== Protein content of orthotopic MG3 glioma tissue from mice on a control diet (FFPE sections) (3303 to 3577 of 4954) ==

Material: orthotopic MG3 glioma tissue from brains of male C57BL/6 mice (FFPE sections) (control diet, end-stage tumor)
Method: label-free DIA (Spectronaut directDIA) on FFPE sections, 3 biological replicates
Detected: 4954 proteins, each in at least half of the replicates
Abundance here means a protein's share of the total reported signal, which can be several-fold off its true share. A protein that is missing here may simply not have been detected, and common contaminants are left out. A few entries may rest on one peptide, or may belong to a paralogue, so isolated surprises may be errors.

gene	protein	share (ppm)	detected_in
Cntnap2	Contactin-associated protein-like 2	30	3/3
Memo1	Protein MEMO1	30	3/3
Pbld1	Phenazine biosynthesis-like domain-containing protein 1	30	2/3
Ppp1r8	Nuclear inhibitor of protein phosphatase 1	30	3/3
Commd7	COMM domain-containing protein 7	30	3/3
Wdr47	WD repeat-containing protein 47	30	3/3
Pakap	PALM2-AKAP2 fusion protein	30	3/3
Trip12	E3 ubiquitin-protein ligase TRIP12	30	3/3
Pitpnm2	Membrane-associated phosphatidylinositol transfer protein 2	30	3/3
Ncf1	Neutrophil cytosol factor 1	30	3/3
Mta1	Metastasis-associated protein MTA1	30	3/3
Rph3a	Rabphilin-3A	30	3/3
Ppp4r1	Serine/threonine-protein phosphatase 4 regulatory subunit 1	30	3/3
Selenos	Selenoprotein S	30	3/3
Chlsn	Cholesin	30	3/3
Ankrd17	Ankyrin repeat domain-containing protein 17	30	3/3
Parp3	Protein mono-ADP-ribosyltransferase PARP3	30	3/3
Nln	Neurolysin, mitochondrial	30	3/3
Pycr1	Pyrroline-5-carboxylate reductase 1, mitochondrial	30	3/3
Gde1	Glycerophosphodiester phosphodiesterase 1	30	3/3
Nhlrc2	NHL repeat-containing protein 2	30	3/3
Adam11	Disintegrin and metalloproteinase domain-containing protein 11	30	2/3
Nup85	Nuclear pore complex protein Nup85	30	3/3
D17h6s53e	Uncharacterized protein C6orf47 homolog	30	3/3
Mfge8	Lactadherin	30	3/3
Agk	Acylglycerol kinase, mitochondrial	30	3/3
Gsdme	Gasdermin-E	30	3/3
Rab27b	Ras-related protein Rab-27B	30	3/3
Fn3krp	Ketosamine-3-kinase	29	3/3
Mtmr1	Phosphatidylinositol-3-phosphate phosphatase MTMR1	29	3/3
Npc1	NPC intracellular cholesterol transporter 1	29	3/3
Zw10	Centromere/kinetochore protein zw10 homolog	29	3/3
Capg	Macrophage-capping protein	29	3/3
Nherf2	Na(+)/H(+) exchange regulatory cofactor NHE-RF2	29	3/3
Trappc12	Trafficking protein particle complex subunit 12	29	3/3
Rassf2	Ras association domain-containing protein 2	29	3/3
Xaf1	XIAP-associated factor 1	29	3/3
Znrd2	Protein ZNRD2	29	3/3
Tns2	Tensin-2	29	3/3
Agap2	Arf-GAP with GTPase, ANK repeat and PH domain-containing protein 2	29	3/3
Mecp2	Methyl-CpG-binding protein 2	29	3/3
Arhgef12	Rho guanine nucleotide exchange factor 12	29	3/3
Fbxo22	F-box only protein 22	29	3/3
Ccdc127	Coiled-coil domain-containing protein 127	29	3/3
Naa20	N-alpha-acetyltransferase 20	29	3/3
Nsdhl	Sterol-4-alpha-carboxylate 3-dehydrogenase, decarboxylating	29	3/3
Xpo7	Exportin-7	29	3/3
Ttc33	Tetratricopeptide repeat protein 33	29	3/3
Syf2	Pre-mRNA-splicing factor SYF2	29	3/3
Plod2	Procollagen-lysine,2-oxoglutarate 5-dioxygenase 2	29	3/3
Atraid	All-trans retinoic acid-induced differentiation factor	29	3/3
Chmp7	Charged multivesicular body protein 7	29	3/3
Rprd1a	Regulation of nuclear pre-mRNA domain-containing protein 1A	29	3/3
Pex5	Peroxisomal targeting signal 1 receptor	29	3/3
Dmd	Dystrophin	29	3/3
Bysl	Bystin	29	3/3
Psme3ip1	PSME3-interacting protein	29	3/3
Minpp1	Multiple inositol polyphosphate phosphatase 1	29	3/3
Rhot2	Mitochondrial Rho GTPase 2	29	3/3
Slc39a11	Zinc transporter ZIP11	29	3/3
Efemp2	EGF-containing fibulin-like extracellular matrix protein 2	29	3/3
Mocs3	Adenylyltransferase and sulfurtransferase MOCS3	29	3/3
Mtmr3	Phosphatidylinositol-3,5-bisphosphate 3-phosphatase MTMR3	29	2/3
Golga2	Golgin subfamily A member 2	29	3/3
Prpf40a	Pre-mRNA-processing factor 40 homolog A	29	3/3
Capn1	Calpain-1 catalytic subunit	29	3/3
Vamp7	Vesicle-associated membrane protein 7	29	3/3
Cttnbp2	Cortactin-binding protein 2	29	3/3
Aplp2	Amyloid beta precursor like protein 2	29	3/3
Mttp	Microsomal triglyceride transfer protein large subunit	29	3/3
Sec62	Translocation protein SEC62	29	3/3
Atp9a	Probable phospholipid-transporting ATPase IIA	29	3/3
Hdac2	Histone deacetylase 2	29	3/3
Crot	Peroxisomal carnitine O-octanoyltransferase	29	3/3
Sft2d2	Vesicle transport protein SFT2B	29	3/3
Tigar	Fructose-2,6-bisphosphatase TIGAR	29	3/3
Cd302	CD302 antigen	29	3/3
Lag3	Lymphocyte activation gene 3 protein	29	3/3
Rnf14	E3 ubiquitin-protein ligase RNF14	29	3/3
Kdm3b	Lysine-specific demethylase 3B	28	3/3
Ccsap	Centriole, cilia and spindle-associated protein	28	3/3
Taok1	Serine/threonine-protein kinase TAO1	28	3/3
Tbc1d15	TBC1 domain family member 15	28	3/3
Slc16a1	Monocarboxylate transporter 1	28	3/3
Ablim2	Actin-binding LIM protein 2	28	3/3
Rasal1	RasGAP-activating-like protein 1	28	3/3
Grm1	Metabotropic glutamate receptor 1	28	3/3
Plp2	Proteolipid protein 2	28	3/3
Kiaa1671	Uncharacterized protein KIAA1671	28	2/3
Selenot	Thioredoxin reductase-like selenoprotein T	28	3/3
Erbb3	Receptor tyrosine-protein kinase erbB-3	28	3/3
Uqcc2	Ubiquinol-cytochrome c reductase complex assembly factor 2	28	2/3
Fetub	Fetuin-B	28	3/3
Rftn2	Raftlin-2	28	3/3
Vps45	Vacuolar protein sorting-associated protein 45	28	3/3
Tmem167a	Protein kish-A	28	3/3
Amacr	Alpha-methylacyl-CoA racemase	28	3/3
Gabpa	GA-binding protein alpha chain	28	3/3
Pak1ip1	p21-activated protein kinase-interacting protein 1	28	3/3
Atg3	Ubiquitin-like-conjugating enzyme ATG3	28	3/3
Mrps35	Small ribosomal subunit protein mS35	28	3/3
Tcf25	Ribosome quality control complex subunit TCF25	28	3/3
Scaf4	SR-related and CTD-associated factor 4	28	3/3
Wdr48	WD repeat-containing protein 48	28	3/3
Irf3	Interferon regulatory factor 3	28	3/3
Sgip1	SH3-containing GRB2-like protein 3-interacting protein 1	28	3/3
Ralbp1	RalA-binding protein 1	28	3/3
Rpap3	RNA polymerase II-associated protein 3	28	3/3
Slc24a4	Sodium/potassium/calcium exchanger 4	28	2/3
Ciapin1	Anamorsin	28	3/3
Baz1b	Tyrosine-protein kinase BAZ1B	28	3/3
Eefsec	Selenocysteine-specific elongation factor	28	3/3
Slc25a51	Mitochondrial nicotinamide adenine dinucleotide transporter SLC25A51	28	3/3
Exoc5	Exocyst complex component 5	28	3/3
Arih1	E3 ubiquitin-protein ligase ARIH1	28	3/3
Sdf4	45 kDa calcium-binding protein	28	3/3
Rgs6	Regulator of G-protein signaling 6	28	3/3
Dnajb4	DnaJ homolog subfamily B member 4	28	3/3
Dpys	Dihydropyrimidinase	28	3/3
Them4	Acyl-coenzyme A thioesterase THEM4	28	3/3
Aif1l	Allograft inflammatory factor 1-like	28	3/3
Mark3	MAP/microtubule affinity-regulating kinase 3	28	3/3
Mrps21	Small ribosomal subunit protein bS21m	28	3/3
Bag5	BAG family molecular chaperone regulator 5	28	3/3
Kifc1	Kinesin-like protein KIFC1	27	3/3
Msmo1	Methylsterol monooxygenase 1	27	3/3
Tbl1x	F-box-like/WD repeat-containing protein TBL1X	27	3/3
Agfg2	Arf-GAP domain and FG repeat-containing protein 2	27	3/3
Rfc5	Replication factor C subunit 5	27	3/3
Apoh	Beta-2-glycoprotein 1	27	3/3
Dnajc19	Mitochondrial import inner membrane translocase subunit TIM14	27	3/3
Nudcd3	NudC domain-containing protein 3	27	3/3
Ppp2r5a	Serine/threonine-protein phosphatase 2A 56 kDa regulatory subunit alpha isoform	27	3/3
Osbpl10	Oxysterol-binding protein-related protein 10	27	3/3
Poglut1	Protein O-glucosyltransferase 1	27	3/3
Cdc42ep4	Cdc42 effector protein 4	27	3/3
Shoc2	Leucine-rich repeat protein SHOC-2	27	3/3
Tmem263	Transmembrane protein 263	27	3/3
Stk24	Serine/threonine-protein kinase 24	27	3/3
Arhgap17	Rho GTPase-activating protein 17	27	3/3
Pdzrn3	E3 ubiquitin-protein ligase PDZRN3	27	3/3
Wdr5	WD repeat-containing protein 5	27	3/3
Sf3b5	Splicing factor 3B subunit 5	27	3/3
Map6d1	MAP6 domain-containing protein 1	27	3/3
Lztfl1	Leucine zipper transcription factor-like protein 1	27	3/3
Tbcel	Tubulin-specific chaperone cofactor E-like protein	27	2/3
Vps4a	Vacuolar protein sorting-associated protein 4A	27	3/3
Shank2	SH3 and multiple ankyrin repeat domains protein 2	27	3/3
Tnks1bp1	182 kDa tankyrase-1-binding protein	27	3/3
Sirt5	NAD-dependent protein deacylase sirtuin-5, mitochondrial	27	3/3
Clptm1l	Lipid scramblase CLPTM1L	27	3/3
Sox6	Transcription factor SOX-6	27	3/3
Znf512	Zinc finger protein 512	27	3/3
Selenoo	Protein adenylyltransferase SelO, mitochondrial	27	3/3
P01631	Ig kappa chain V-II region 26-10	27	3/3
Mrpl50	Large ribosomal subunit protein mL50	27	3/3
Rptor	Regulatory-associated protein of mTOR	27	3/3
Cdk11b	Cyclin-dependent kinase 11B	27	3/3
Cebpz	CCAAT/enhancer-binding protein zeta	27	3/3
Carmil1	F-actin-uncapping protein LRRC16A	27	3/3
Mtfr1l	Mitochondrial fission regulator 1-like	27	3/3
Rela	Transcription factor p65	27	3/3
Grsf1	G-rich sequence factor 1	27	3/3
Plcg1	1-phosphatidylinositol 4,5-bisphosphate phosphodiesterase gamma-1	27	3/3
Serpina1e	Alpha-1-antitrypsin 1-5	27	3/3
Strn3	Striatin-3	27	3/3
Ngef	Ephexin-1	26	3/3
Ngp	Neutrophilic granule protein	26	3/3
Plxnb1	Plexin-B1	26	3/3
Mrps9	Small ribosomal subunit protein uS9m	26	3/3
Wdr3	WD repeat-containing protein 3	26	3/3
Kpna1	Importin subunit alpha-5	26	3/3
Pigs	GPI-anchor transamidase component PIGS	26	3/3
Vac14	Protein VAC14 homolog	26	3/3
Jmy	Junction-mediating and -regulatory protein	26	3/3
Ints3	Integrator complex subunit 3	26	3/3
Ubap2	Ubiquitin-associated protein 2	26	3/3
Mrpl38	Large ribosomal subunit protein mL38	26	3/3
Rab8a	Ras-related protein Rab-8A	26	3/3
Stag1	Cohesin subunit SA-1	26	3/3
Parva	Alpha-parvin	26	3/3
Pdcl3	Phosducin-like protein 3	26	3/3
Hypk	Huntingtin-interacting protein K	26	3/3
Mboat7	Membrane-bound acylglycerophosphatidylinositol O-acyltransferase MBOAT7	26	3/3
Wdr45b	WD repeat domain phosphoinositide-interacting protein 3	26	3/3
Atg5	Autophagy protein 5	26	2/3
Stxbp5	Syntaxin-binding protein 5	26	3/3
Inpp4a	Inositol polyphosphate-4-phosphatase type I A	26	3/3
Cyp1a2	Cytochrome P450 1A2	26	3/3
Sult4a1	Sulfotransferase 4A1	26	3/3
Pten	Phosphatidylinositol 3,4,5-trisphosphate 3-phosphatase and dual-specificity protein phosphatase PTEN	26	3/3
Armc6	Armadillo repeat-containing protein 6	26	3/3
Rnaseh2a	Ribonuclease H2 subunit A	26	3/3
Sbf1	Myotubularin-related protein 5	26	3/3
Sec63	Translocation protein SEC63 homolog	26	3/3
Tcof1	Treacle protein	26	3/3
Gria1	Glutamate receptor 1	26	2/3
Ecpas	Proteasome adapter and scaffold protein ECM29	26	3/3
Cyp51a1	Lanosterol 14-alpha demethylase	26	3/3
Eml2	Echinoderm microtubule-associated protein-like 2	26	3/3
Ube4a	Ubiquitin conjugation factor E4 A	26	3/3
Naa38	N-alpha-acetyltransferase 38, NatC auxiliary subunit	26	3/3
Inmt	Indolethylamine N-methyltransferase	26	2/3
Chchd6	MICOS complex subunit Mic25	26	3/3
Rfc3	Replication factor C subunit 3	26	3/3
Gale	UDP-glucose 4-epimerase	26	3/3
Noc2l	Nucleolar complex protein 2 homolog	26	3/3
Dhrs13	Dehydrogenase/reductase SDR family member 13	26	3/3
Pepd	Xaa-Pro dipeptidase	26	3/3
Man2c1	Alpha-mannosidase 2C1	26	3/3
Spryd7	SPRY domain-containing protein 7	26	3/3
Cetn3	Centrin-3	26	3/3
Get1	Guided entry of tail-anchored proteins factor 1	26	3/3
P33monox	Putative monooxygenase p33MONOX	26	3/3
Epb42	Protein 4.2	26	3/3
P01878	Ig alpha chain C region	26	2/3
Lig3	DNA ligase 3	26	3/3
Brcc3	Lys-63-specific deubiquitinase BRCC36	26	3/3
Osgep	tRNA N6-adenosine threonylcarbamoyltransferase	26	3/3
Birc6	Dual E2 ubiquitin-conjugating enzyme/E3 ubiquitin-protein ligase BIRC6	25	3/3
Spin1	Spindlin-1	25	3/3
Cggbp1	CGG triplet repeat-binding protein 1	25	3/3
Sds	L-serine dehydratase/L-threonine deaminase	25	2/3
Acsl5	Long-chain-fatty-acid--CoA ligase 5	25	3/3
Sqstm1	Sequestosome-1	25	3/3
Ptpmt1	Phosphatidylglycerophosphatase and protein-tyrosine phosphatase 1	25	3/3
Sdc4	Syndecan-4	25	3/3
Txndc9	Thioredoxin domain-containing protein 9	25	2/3
U2surp	U2 snRNP-associated SURP motif-containing protein	25	3/3
Tecpr1	Tectonin beta-propeller repeat-containing protein 1	25	3/3
Pdlim1	PDZ and LIM domain protein 1	25	3/3
Erg28	Ergosterol biosynthetic protein 28 homolog	25	2/3
Gtpbp4	GTP-binding protein 4	25	3/3
Srp19	Signal recognition particle 19 kDa protein	25	3/3
Rars2	Probable arginine--tRNA ligase, mitochondrial	25	3/3
Thada	tRNA (32-2'-O)-methyltransferase regulator THADA	25	3/3
Vps50	Syndetin	25	3/3
Gkap1	G kinase-anchoring protein 1	25	3/3
Retreg2	Reticulophagy regulator 2	25	3/3
Kgd4	Alpha-ketoglutarate dehydrogenase component 4	25	3/3
Gabrb3	Gamma-aminobutyric acid receptor subunit beta-3	25	2/3
Tp53bp1	TP53-binding protein 1	25	3/3
Prkcd	Protein kinase C delta type	25	3/3
Arrb2	Beta-arrestin-2	25	3/3
Cyp2d26	Cytochrome P450 2D26	25	2/3
Akap8	A-kinase anchor protein 8	25	3/3
Idua	Alpha-L-iduronidase	25	3/3
Pou3f2	POU domain, class 3, transcription factor 2	25	3/3
Chid1	Chitinase domain-containing protein 1	25	3/3
Jagn1	Protein jagunal homolog 1	25	3/3
Anxa1	Annexin A1	25	3/3
Gpn1	GPN-loop GTPase 1	25	3/3
Ank3	Ankyrin-3	25	3/3
Mix23	Protein MIX23	25	3/3
Sox2	Transcription factor SOX-2	25	3/3
Nup210	Nuclear pore membrane glycoprotein 210	25	3/3
Mrpl49	Large ribosomal subunit protein mL49	25	3/3
Septin4	Septin-4	25	3/3
Cyp2d9	Cytochrome P450 2D9	25	2/3
Rabgef1	Rab5 GDP/GTP exchange factor	25	3/3
Gjc3	Gap junction gamma-3 protein	25	3/3
Myo9b	Unconventional myosin-IXb	25	3/3
Scpep1	Retinoid-inducible serine carboxypeptidase	25	3/3
Dpy19l3	Protein C-mannosyl-transferase DPY19L3	25	3/3
Dnajb2	DnaJ homolog subfamily B member 2	25	3/3
Mfn1	Mitofusin-1	25	3/3
Gba2	Non-lysosomal glucosylceramidase	25	3/3
Fyttd1	UAP56-interacting factor	25	3/3
Champ1	Chromosome alignment-maintaining phosphoprotein 1	25	3/3
Rbm10	RNA-binding protein 10	25	3/3
Naa35	N-alpha-acetyltransferase 35, NatC auxiliary subunit	25	3/3
Tsc22d1	TSC22 domain family protein 1	25	3/3
Gmds	GDP-mannose 4,6 dehydratase	25	3/3
Tceal3	Transcription elongation factor A protein-like 3	25	3/3
Avl9	Late secretory pathway protein AVL9 homolog	25	3/3